# Cmpk, UMP-CMP kinase in Drosophila melanogaster [Q9VBI2]

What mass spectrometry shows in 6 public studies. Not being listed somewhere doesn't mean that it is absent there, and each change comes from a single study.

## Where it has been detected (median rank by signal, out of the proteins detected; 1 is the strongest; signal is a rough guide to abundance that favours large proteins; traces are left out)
larva [no. 350 of 5100 (2 studies, 250 to 450)]
prepupa [no. 760 of 6900 (1 study)]
whole body [no. 970 of 4300 (2 studies, 940 to 1000)]
flight muscle [no. 1200 of 2200 (1 study)]

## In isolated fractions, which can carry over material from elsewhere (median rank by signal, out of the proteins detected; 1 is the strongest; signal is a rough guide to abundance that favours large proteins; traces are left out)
brain, mitochondria [no. 280 of 2000 (1 study)]